Mus musculus Ubiad1, UbiA prenyltransferase domain-containing protein 1

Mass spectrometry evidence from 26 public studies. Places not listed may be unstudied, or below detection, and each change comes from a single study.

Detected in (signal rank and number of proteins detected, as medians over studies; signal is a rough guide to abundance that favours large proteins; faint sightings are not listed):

Th17 cells; #1900 of 6000 (1 study)
kidney tubules; #2600 of 6100 (2 studies)
tenocytes; #2900 of 6200 (1 study)
IMG microglial cells; #3800 of 7700 (2 studies, 2700 to 5000)
kidney; #4100 of 7000 (2 studies, 3900 to 4400)
CD8+ T cells; #4000 of 6400 (2 studies, 3300 to 4700)
BV-2 cells; #4500 of 8100 (1 study)
pancreatic cancer cells; #4500 of 7100 (1 study)
embryonic fibroblasts; #4500 of 6900 (5 studies, 4000 to 4800)

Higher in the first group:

8-cell embryo vs 4-cell embryo — mouse oocytes and preimplantation embryos — quantified only in 8-cell (n=3)
activated vs naive — primary B cells from mouse lymph nodes — quantified only in Activated control (n=3)
anti-IgM (40 h) vs naive — B cells purified from lymph nodes of adult C57BL/6 mice — quantified only in IgM (n=3)
anti-IgM + anti-CD40 (40 h) vs naive — B cells purified from lymph nodes of adult C57BL/6 mice — quantified only in IgM + CD40 (n=3)
anti-IgM + anti-CD40 + IL-4 (40 h) vs naive — B cells purified from lymph nodes of adult C57BL/6 mice — quantified only in IgM + CD40 + IL-4 (n=3)
anti-IgM + IL-4 (40 h) vs naive — B cells purified from lymph nodes of adult C57BL/6 mice — quantified only in IgM + IL-4 (n=3)
CD3/CD28 activation for 24 h vs non-stimulated, empty vector — primary CD4+ T cells from mice transduced with an empty vector — 2.4× (n=4)
CD3/CD28 activation for 48 h vs non-stimulated, empty vector — primary CD4+ T cells from mice transduced with an empty vector — 1.9× (n=4)
day 3 vs day 0 of reprogramming, wild-type — mouse embryonic fibroblasts and early iPSC colonies during reprogramming with Yamanaka factors — 2.7× (n=3)
cardiac-specific Cox10 knockout vs wild type — heart of young mice — 1.8× (n=5)
Slc6a6 (TauT) knockout vs wild type — Lin-negative leukemia stem cells sorted from spleens of leukemic mice — 1.6× (n=5)
CDAHFD vs regular chow — liver of mice — 1.7× (n=6)
Coasy ASO vs control ASO, both on CDAHFD — liver of mice — 2.3× (n=6)
CCl4 vs olive oil control — liver of male C57BL/6 mice — 1.4× (n=3)

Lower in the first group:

Myc knockout vs control — splenic follicular B cells from mice, sorted and activated in culture with anti-IgM and IL-4 for 24 h — 2.1× (n=3)
MYCi361 vs untreated, both activated — primary B cells from mouse lymph nodes — 2.7× (n=3)
TLR9 ligand added vs none, in wild-type B cells stimulated with anti-IgM and anti-CD40 — splenic CD23+ B cells from mice, purified and stimulated in vitro — 1.7× (n=4)
TLR9 ligand added vs none, in Rock1 knockout B cells stimulated with anti-IgM and anti-CD40 — splenic CD23+ B cells from mice, purified and stimulated in vitro — 1.6× (n=4)
NPLC0393 vs no NPLC0393, both with CCl4 — liver of male C57BL/6 mice — 1.5× (n=3)

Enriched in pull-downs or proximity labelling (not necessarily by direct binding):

LysoTag (L+) lysosome IP vs control (L-) IP — lysosome immunoprecipitates from liver of adult mice — 48× (n=3)